== Sus scrofa NP_001172115.1 aspartyl aminopeptidase ==

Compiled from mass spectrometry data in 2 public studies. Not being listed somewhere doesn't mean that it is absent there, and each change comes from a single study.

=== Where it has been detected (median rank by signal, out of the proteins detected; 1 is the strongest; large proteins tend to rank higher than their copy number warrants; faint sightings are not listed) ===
* muscle satellite cells	#790 of 2700 (1 study)
* heart	#780 of 1700 (1 study)

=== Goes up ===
* satellite cells isolated from skeletal muscle of 3-day-old pigs and expanded in culture; differentiated vs proliferating, DMD: 1.5-fold (n=4)